Title: sdhb-1 (Succinate dehydrogenase [ubiquinone] iron-sulfur subunit, mitochondrial), Caenorhabditis elegans [Q09545]

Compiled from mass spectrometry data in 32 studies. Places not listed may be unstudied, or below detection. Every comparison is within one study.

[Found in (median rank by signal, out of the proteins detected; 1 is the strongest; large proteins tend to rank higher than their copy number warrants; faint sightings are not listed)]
dauer larva; #160 of 3100 (1 study)
larva; #260 of 3300 (1 study)
L4 larva; #410 of 3800 (2 studies, 360 to 460)
whole body; #510 of 5100 (8 studies, middle half 420 to 560)
whole animal; #480 of 4300 (5 studies, 210 to 1400)
whole organism; #550 of 4100 (6 studies, 340 to 740)
young adult; #480 of 3000 (4 studies, 330 to 790)
adult worm; #480 of 2100 (1 study)
gravid adult; #710 of 3400 (1 study)
intestine; #670 of 2100 (1 study)
gonad; #880 of 2500 (1 study)
germline; #500 of 720 (1 study)

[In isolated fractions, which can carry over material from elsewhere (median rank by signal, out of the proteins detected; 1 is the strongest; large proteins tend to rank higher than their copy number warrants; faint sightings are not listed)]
whole animal, polysomes; #150 of 2900 (1 study)
L4 larva, mitochondria; #450 of 5900 (1 study)
whole animal, insoluble fraction; #420 of 3900 (1 study)
whole-animal lysate, insoluble fraction; #360 of 2700 (1 study)
whole-animal lysate, soluble fraction; #570 of 4000 (1 study)

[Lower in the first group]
insoluble protein aggregates from Caenorhabditis elegans | day 6 vs day 0, wild type | 2.1× (n=3)
whole adult C. elegans worms | day 15 vs day 1 of adulthood, wild type | 1.8× (n=4)

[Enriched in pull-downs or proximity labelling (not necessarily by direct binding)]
immunoprecipitates from wild-type Caenorhabditis elegans at day 5 of adulthood | anti-Lys48-linked polyubiquitin IP vs anti-FLAG control IP | quantified only in K48 polyUb IP (n=3)
TurboID proximity-labelling pull-downs from adult Caenorhabditis elegans | TurboID::NPP-14 pull-down vs TurboID::PIE-1 3'UTR control | 2.2× (n=3)

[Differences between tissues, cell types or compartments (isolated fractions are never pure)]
Caenorhabditis elegans | gonad vs intestine, single-worm tissue | 2.2× lower (n=6)
Caenorhabditis elegans | gonad vs intestine, tissue pooled from five worms | 2.2× lower (n=4)
Caenorhabditis elegans | gonad vs intestine | 2× lower (n=3)